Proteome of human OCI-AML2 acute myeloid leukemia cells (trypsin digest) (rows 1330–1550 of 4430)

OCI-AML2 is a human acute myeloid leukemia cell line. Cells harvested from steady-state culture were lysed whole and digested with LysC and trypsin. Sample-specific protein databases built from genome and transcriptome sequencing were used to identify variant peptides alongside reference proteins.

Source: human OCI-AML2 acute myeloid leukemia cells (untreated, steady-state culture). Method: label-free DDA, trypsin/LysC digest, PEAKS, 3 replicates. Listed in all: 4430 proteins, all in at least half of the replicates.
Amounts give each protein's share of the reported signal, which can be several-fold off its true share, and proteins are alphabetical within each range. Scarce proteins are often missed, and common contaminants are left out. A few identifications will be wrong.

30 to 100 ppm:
ABCD3, ATP-binding cassette sub-family D member 3 [P28288]
ACO1, Cytoplasmic aconitate hydratase [P21399]
AFF1, AF4/FMR2 family member 1 [P51825]
AFG2A, ATPase family gene 2 protein homolog A [Q8NB90]
AIDA, Axin interactor, dorsalization-associated protein [Q96BJ3]
AK4, Adenylate kinase 4, mitochondrial [P27144]
ALDH16A1, Aldehyde dehydrogenase family 16 member A1 [Q8IZ83]
ALDH5A1, Succinate-semialdehyde dehydrogenase, mitochondrial [P51649]
AMPD2, AMP deaminase 2 [Q01433]
ANKHD1, Ankyrin repeat and KH domain-containing protein 1 [Q8IWZ3]
AP1M1, AP-1 complex subunit mu-1 [Q9BXS5]
APBB1IP, Amyloid beta A4 precursor protein-binding family B member 1-interacting protein [Q7Z5R6]
ARCN1, Coatomer subunit delta [P48444]
ATOX1, Copper transport protein ATOX1 [O00244]
ATP13A1, Endoplasmic reticulum transmembrane helix translocase [Q9HD20]
BCAT1, Branched-chain-amino-acid aminotransferase, cytosolic [P54687]
BCAT2, Branched-chain-amino-acid aminotransferase, mitochondrial [O15382]
BCKDHA, 2-oxoisovalerate dehydrogenase subunit alpha, mitochondrial [P12694]
BRI3BP, BRI3-binding protein [Q8WY22]
BST1, ADP-ribosyl cyclase/cyclic ADP-ribose hydrolase 2 [Q10588]
BUD31, Protein BUD31 homolog [P41223]
C9orf78, Splicing factor C9orf78 [Q9NZ63]
CASP3, Caspase-3 [P42574]
CCDC124, Coiled-coil domain-containing protein 124 [Q96CT7]
CCDC47, PAT complex subunit CCDC47 [Q96A33]
CD38, ADP-ribosyl cyclase/cyclic ADP-ribose hydrolase 1 [P28907]
CDK9, Cyclin-dependent kinase 9 [P50750]
CFDP1, Craniofacial development protein 1 [Q9UEE9]
CHAMP1, Chromosome alignment-maintaining phosphoprotein 1 [Q96JM3]
CHCHD4, Mitochondrial intermembrane space import and assembly protein 40 [Q8N4Q1]
CHD1L, Chromodomain-helicase-DNA-binding protein 1-like [Q86WJ1]
CLIC4, Chloride intracellular channel protein 4 [Q9Y696]
CMPK1, UMP-CMP kinase [P30085]
CNN2, Calponin-2 [Q99439]
CNOT3, CCR4-NOT transcription complex subunit 3 [O75175]
COPS2, COP9 signalosome complex subunit 2 [P61201]
CPOX, Oxygen-dependent coproporphyrinogen-III oxidase, mitochondrial [P36551]
CTBP1, C-terminal-binding protein 1 [Q13363]
CTCF, Transcriptional repressor CTCF [P49711]
CTNNBL1, Beta-catenin-like protein 1 [Q8WYA6]
CUL1, Cullin-1 [Q13616]
CUL4A, Cullin-4A [Q13619]
CWC15, Spliceosome-associated protein CWC15 homolog [Q9P013]
CYB5R3, NADH-cytochrome b5 reductase 3 [P00387]
CYBA, Cytochrome b-245 light chain [P13498]
CYFIP1, Cytoplasmic FMR1-interacting protein 1 [Q7L576]
CYP51A1, Lanosterol 14-alpha demethylase [Q16850]
DAP3, Small ribosomal subunit protein mS29 [P51398]
DCK, Deoxycytidine kinase [P27707]
DCUN1D1, DCN1-like protein 1 [Q96GG9]
DDX20, Probable ATP-dependent RNA helicase DDX20 [Q9UHI6]
DDX55, ATP-dependent RNA helicase DDX55 [Q8NHQ9]
DDX56, Probable ATP-dependent RNA helicase DDX56 [Q9NY93]
DOCK11, Dedicator of cytokinesis protein 11 [Q5JSL3]
DPF2, Zinc finger protein ubi-d4 [Q92785]
DUSP3, Dual specificity protein phosphatase 3 [P51452]
ECI1, Enoyl-CoA delta isomerase 1, mitochondrial [P42126]
EEF1E1, Eukaryotic translation elongation factor 1 epsilon-1 [O43324]
EGLN1, Egl nine homolog 1 [Q9GZT9]
EMG1, Ribosomal RNA small subunit methyltransferase NEP1 [Q92979]
ESF1, ESF1 homolog [Q9H501]
FANCI, Fanconi anemia group I protein [Q9NVI1]
FOXK2, Forkhead box protein K2 [Q01167]
GAPVD1, GTPase-activating protein and VPS9 domain-containing protein 1 [Q14C86]
GFPT1, Glutamine--fructose-6-phosphate aminotransferase [isomerizing] 1 [Q06210]
GFUS, GDP-L-fucose synthase [Q13630]
GLB1, Beta-galactosidase [P16278]
GLRX, Glutaredoxin-1 [P35754]
GMDS, GDP-mannose 4,6 dehydratase [O60547]
GNAI3, Guanine nucleotide-binding protein G(i) subunit alpha-3 [P08754]
GNL1, Guanine nucleotide-binding protein-like 1 [P36915]
GNS, N-acetylglucosamine-6-sulfatase [P15586]
GPN1, GPN-loop GTPase 1 [Q9HCN4]
GRN, Progranulin [P28799]
GRSF1, G-rich sequence factor 1 [Q12849]
GSDMD, Gasdermin-D [P57764]
GTPBP4, GTP-binding protein 4 [Q9BZE4]
HBS1L, HBS1-like protein [Q9Y450]
HDAC2, Histone deacetylase 2 [Q92769]
HDGFL2, Hepatoma-derived growth factor-related protein 2 [Q7Z4V5]
HEBP2, Heme-binding protein 2 [Q9Y5Z4]
HIBADH, 3-hydroxyisobutyrate dehydrogenase, mitochondrial [P31937]
HMBS, Porphobilinogen deaminase [P08397]
HNRNPH2, Heterogeneous nuclear ribonucleoprotein H2 [P55795]
HNRNPR, Heterogeneous nuclear ribonucleoprotein R [O43390]
HSD17B11, Estradiol 17-beta-dehydrogenase 11 [Q8NBQ5]
HTATSF1, 17S U2 SnRNP complex component HTATSF1 [O43719]
IDH3G, Isocitrate dehydrogenase [NAD] subunit gamma, mitochondrial [P51553]
IFI16, Gamma-interferon-inducible protein 16 [Q16666]
IQGAP2, Ras GTPase-activating-like protein IQGAP2 [Q13576]
IRF2BP1, Interferon regulatory factor 2-binding protein 1 [Q8IU81]
ITGA4, Integrin alpha-4 [P13612]
ITPA, Inosine triphosphate pyrophosphatase [Q9BY32]
KDM1B, Lysine-specific histone demethylase 2 [Q8NB78]
KRI1, Protein KRI1 homolog [Q8N9T8]
LACTB2, Endoribonuclease LACTB2 [Q53H82]
LARS2, Leucine--tRNA ligase, mitochondrial [Q15031]
LSS, Lanosterol synthase [P48449]
MAP2K4, Dual specificity mitogen-activated protein kinase kinase 4 [P45985]
MBOAT7, Membrane-bound acylglycerophosphatidylinositol O-acyltransferase MBOAT7 [Q96N66]
METAP1, Methionine aminopeptidase 1 [P53582]
METTL3, N(6)-adenosine-methyltransferase catalytic subunit METTL3 [Q86U44]
MFSD10, Major facilitator superfamily domain-containing protein 10 [Q14728]
MIX23, Protein MIX23 [Q4VC31]
MRPL1, Large ribosomal subunit protein uL1m [Q9BYD6]
MRPS22, Small ribosomal subunit protein mS22 [P82650]
MRPS5, Small ribosomal subunit protein uS5m [P82675]
MRPS7, Small ribosomal subunit protein uS7m [Q9Y2R9]
MRPS9, Small ribosomal subunit protein uS9m [P82933]
MT-ATP6, ATP synthase F(0) complex subunit a [P00846]
MTA1, Metastasis-associated protein MTA1 [Q13330]
MYG1, MYG1 exonuclease [Q9HB07]
NAGA, Alpha-N-acetylgalactosaminidase [P17050]
NAPA, Alpha-soluble NSF attachment protein [P54920]
NCBP1, Nuclear cap-binding protein subunit 1 [Q09161]
NCSTN, Nicastrin [Q92542]
NDUFA13, NADH dehydrogenase [ubiquinone] 1 alpha subcomplex subunit 13 [Q9P0J0]
NDUFA7, NADH dehydrogenase [ubiquinone] 1 alpha subcomplex subunit 7 [O95182]
NDUFB3, NADH dehydrogenase [ubiquinone] 1 beta subcomplex subunit 3 [O43676]
NDUFS8, NADH dehydrogenase [ubiquinone] iron-sulfur protein 8, mitochondrial [O00217]
NDUFV1, NADH dehydrogenase [ubiquinone] flavoprotein 1, mitochondrial [P49821]
NMI, N-myc-interactor [Q13287]
NOL10, Nucleolar protein 10 [Q9BSC4]
NSDHL, Sterol-4-alpha-carboxylate 3-dehydrogenase, decarboxylating [Q15738]
NUP35, Nucleoporin NUP35 [Q8NFH5]
OAT, Ornithine aminotransferase, mitochondrial [P04181]
PBRM1, Protein polybromo-1 [Q86U86]
PDIA5, Protein disulfide-isomerase A5 [Q14554]
PFDN1, Prefoldin subunit 1 [O60925]
PFDN4, Prefoldin subunit 4 [Q9NQP4]
PKN1, Serine/threonine-protein kinase N1 [Q16512]
POLR1A, DNA-directed RNA polymerase I subunit RPA1 [O95602]
POR, NADPH--cytochrome P450 reductase [P16435]
PPP1R14B, Protein phosphatase 1 regulatory subunit 14B [Q96C90]
PPP2CA, Serine/threonine-protein phosphatase 2A catalytic subunit alpha isoform [P67775]
PPP3R1, Calcineurin subunit B type 1 [P63098]
PPT1, Palmitoyl-protein thioesterase 1 [P50897]
PRIM2, DNA primase large subunit [P49643]
PRKAR1A, cAMP-dependent protein kinase type I-alpha regulatory subunit [P10644]
PRPF3, U4/U6 small nuclear ribonucleoprotein Prp3 [O43395]
PRPF38A, Pre-mRNA-splicing factor 38A [Q8NAV1]
PSMB10, Proteasome subunit beta type-10 [P40306]
PTCD3, Small ribosomal subunit protein mS39 [Q96EY7]
PTPN1, Tyrosine-protein phosphatase non-receptor type 1 [P18031]
PTRH2, Peptidyl-tRNA hydrolase 2, mitochondrial [Q9Y3E5]
PUM3, Pumilio homolog 3 [Q15397]
QDPR, Dihydropteridine reductase [P09417]
RAB35, Ras-related protein Rab-35 [Q15286]
RABGAP1L, Rab GTPase-activating protein 1-like [Q5R372]
RASAL3, RAS protein activator like-3 [Q86YV0]
RASSF2, Ras association domain-containing protein 2 [P50749]
RBM34, RNA-binding protein 34 [P42696]
RBMXL2, RNA-binding motif protein, X-linked-like-2 [O75526]
RFC4, Replication factor C subunit 4 [P35249]
RIDA, 2-iminobutanoate/2-iminopropanoate deaminase [P52758]
RIF1, Telomere-associated protein RIF1 [Q5UIP0]
RRP15, RRP15-like protein [Q9Y3B9]
RRP8, Ribosomal RNA-processing protein 8 [O43159]
S100A8, Protein S100-A8 [P05109]
SAFB2, Scaffold attachment factor B2 [Q14151]
SAR1A, Small COPII coat GTPase SAR1A [Q9NR31]
SART3, Spliceosome associated factor 3, U4/U6 recycling protein [Q15020]
SCAF11, Protein SCAF11 [Q99590]
SCLY, Selenocysteine lyase [Q96I15]
SCO1, Protein SCO1 homolog, mitochondrial [O75880]
SCPEP1, Retinoid-inducible serine carboxypeptidase [Q9HB40]
SDAD1, Protein SDA1 homolog [Q9NVU7]
SEC13, Protein SEC13 homolog [P55735]
SIN3A, Paired amphipathic helix protein Sin3a [Q96ST3]
SLC25A1, Tricarboxylate transport protein, mitochondrial [P53007]
SLC7A1, High affinity cationic amino acid transporter 1 [P30825]
SPCS2, Signal peptidase complex subunit 2 [Q15005]
SREK1, Splicing regulatory glutamine/lysine-rich protein 1 [Q8WXA9]
SRGN, Serglycin [P10124]
STOM, Stomatin [P27105]
SURF6, Surfeit locus protein 6 [O75683]
TAOK3, Serine/threonine-protein kinase TAO3 [Q9H2K8]
TBC1D15, TBC1 domain family member 15 [Q8TC07]
TBL2, Transducin beta-like protein 2 [Q9Y4P3]
TBL3, Transducin beta-like protein 3 [Q12788]
TERF2IP, Telomeric repeat-binding factor 2-interacting protein 1 [Q9NYB0]
TFB2M, Dimethyladenosine transferase 2, mitochondrial [Q9H5Q4]
TFG, Protein TFG [Q92734]
THOC1, THO complex subunit 1 [Q96FV9]
TKFC, Triokinase/FMN cyclase [Q3LXA3]
TM9SF3, Transmembrane 9 superfamily member 3 [Q9HD45]
TMED2, Transmembrane emp24 domain-containing protein 2 [Q15363]
TMEM109, Voltage-gated monoatomic cation channel TMEM109 [Q9BVC6]
TNS3, Tensin-3 [Q68CZ2]
TOMM22, Mitochondrial import receptor subunit TOM22 homolog [Q9NS69]
TRA2A, Transformer-2 protein homolog alpha [Q13595]
TSFM, Elongation factor Ts, mitochondrial [P43897]
TSG101, Tumor susceptibility gene 101 protein [Q99816]
TSPO, Translocator protein [P30536]
TSR1, Pre-rRNA-processing protein TSR1 homolog [Q2NL82]
TTC1, Tetratricopeptide repeat protein 1 [Q99614]
TTC4, Tetratricopeptide repeat protein 4 [O95801]
TUBGCP2, Gamma-tubulin complex component 2 [Q9BSJ2]
TYMS, Thymidylate synthase [P04818]
UBAP2L, Ubiquitin-associated protein 2-like [Q14157]
UBE2V1, Ubiquitin-conjugating enzyme E2 variant 1 [Q13404]
UBR5, E3 ubiquitin-protein ligase UBR5 [O95071]
UHRF2, E3 ubiquitin-protein ligase UHRF2 [Q96PU4]
UIMC1, BRCA1-A complex subunit RAP80 [Q96RL1]
UMPS, Uridine 5'-monophosphate synthase [P11172]
UQCRB, Cytochrome b-c1 complex subunit 7 [P14927]
UQCRH, Cytochrome b-c1 complex subunit 6, mitochondrial [P07919]
VBP1, Prefoldin subunit 3 [P61758]
VPS25, Vacuolar protein-sorting-associated protein 25 [Q9BRG1]
VPS26A, Vacuolar protein sorting-associated protein 26A [O75436]
WBP2, WW domain-binding protein 2 [Q969T9]
WDFY4, WD repeat- and FYVE domain-containing protein 4 [Q6ZS81]
WDR74, WD repeat-containing protein 74 [Q6RFH5]
WTAP, Pre-mRNA-splicing regulator WTAP [Q15007]
XPOT, Exportin-T [O43592]
YTHDC1, YTH domain-containing protein 1 [Q96MU7]
ZFR, Zinc finger RNA-binding protein [Q96KR1]
ZNF598, E3 ubiquitin-protein ligase ZNF598 [Q86UK7]
ZNF622, Cytoplasmic 60S subunit biogenesis factor ZNF622 [Q969S3]
ZNF638, Zinc finger protein 638 [Q14966]
ZPR1, Zinc finger protein ZPR1 [O75312]